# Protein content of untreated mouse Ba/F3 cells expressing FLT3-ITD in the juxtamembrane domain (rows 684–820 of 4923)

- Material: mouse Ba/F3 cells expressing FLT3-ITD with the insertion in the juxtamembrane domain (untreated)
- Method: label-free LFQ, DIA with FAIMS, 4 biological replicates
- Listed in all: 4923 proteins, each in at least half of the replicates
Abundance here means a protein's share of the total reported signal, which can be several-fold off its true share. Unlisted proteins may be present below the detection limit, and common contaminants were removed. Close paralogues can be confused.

Cnot1: 0.028%; Fnbp1: 0.028%; Ago2: 0.028%; Acat2: 0.028%; Vapa: 0.028%; Shmt1: 0.028%; Psme3: 0.028%; Man2b1: 0.028%; Eif3k: 0.028%; Rdx: 0.028%; Idi1: 0.027%; Rab6a: 0.027%; Hmox2: 0.027%; Cpne2: 0.027%; Actl6a: 0.027%; Uchl3: 0.027%; Ubr4: 0.027%; Metap2: 0.027%; Pafah1b2: 0.027%.
Gusb: 0.027%; Ckap5: 0.027%; Lig1: 0.027%; Qars1: 0.027%; Slc25a12: 0.027%; Trip12: 0.027%; Snrpn/Snrpb: 0.027%; Ppp2r2a: 0.027%; H2ac20/Hist2h2aa1: 0.027%, found in 3 of 4; Tes: 0.026%; Ogt: 0.026%; Vps29: 0.026%; Srsf6: 0.026%; Ehd1: 0.026%; Ddx39a: 0.026%; Samhd1: 0.026%; Msh6: 0.026%; Fth1: 0.026%; Spcs2: 0.026%.
Dock10: 0.026%; Baz1b: 0.026%; Anp32b: 0.026%; Hmgn2: 0.026%, found in 3 of 4; Chordc1: 0.025%; Srp54: 0.025%; Atp2a3: 0.025%; Manf: 0.025%; Pdlim5: 0.025%; C1qbp: 0.025%; Cd44: 0.025%; Xrn2: 0.025%; Vps4b: 0.025%; Snrpd2: 0.025%; Cdc37: 0.025%; Skp1: 0.025%; Cluh: 0.025%; Ppm1g: 0.025%; Acat1: 0.025%.
Ptbp3: 0.025%; Thop1: 0.025%; Fkbp1a: 0.025%; Snrnp70: 0.025%; Gbf1: 0.025%; Rttn: 0.025%; Bid: 0.025%; Ubtf: 0.025%; Dazap1: 0.025%; Rpa1: 0.025%; G3bp2: 0.025%; Atp5f1c: 0.025%; Hcfc1: 0.025%; Blvrb: 0.025%; Erp44: 0.025%; Srrt: 0.024%; Gnb2: 0.024%; Atad3a: 0.024%; Nt5c2: 0.024%.
Eif4e: 0.024%; Birc6: 0.024%; Cyb5b: 0.024%; Sf1: 0.024%; Nans: 0.024%; Ptges3: 0.024%; Vasp: 0.024%; Pafah1b1: 0.024%; Grhpr: 0.024%; Aacs: 0.024%; Mri1: 0.024%; Asph: 0.024%; Hdac1: 0.024%; Esd: 0.024%; Kif5b: 0.024%; Iars2: 0.024%; Sar1a: 0.024%; Usp9x: 0.024%; Tpd52l2: 0.024%.
Scd2: 0.023%; Cmpk1: 0.023%; Fdps: 0.023%; Mtap: 0.023%; Gzmb: 0.023%; Dctn2: 0.023%; Tcof1: 0.023%; Gys1: 0.023%; Lrpap1: 0.023%; Luc7l2: 0.023%; Hsd17b4: 0.023%; Etf1: 0.023%; Anxa4: 0.023%; Eif5: 0.023%; Cpsf2: 0.023%; Txnrd1: 0.023%; Trnt1: 0.023%; Srpk1: 0.023%; Nolc1: 0.023%.
Polr2a: 0.023%; Bzw2: 0.023%; Hnrnpul2: 0.023%; Dnajc8: 0.023%; Fubp3: 0.023%; Swap70: 0.023%; Nherf1: 0.022%; Srp72: 0.022%; Sympk: 0.022%; Hnrnpll: 0.022%; Ywhab: 0.022%; Arhgdib: 0.022%; Rab5c: 0.022%; Wdr12: 0.022%; Nap1l4: 0.022%; Pnp: 0.022%; Coro1c: 0.022%; Dnm2: 0.022%; Actr1a: 0.022%.
Cyb5r3: 0.022%; Edc4: 0.022%; Cpsf6: 0.022%; Noc2l: 0.022%.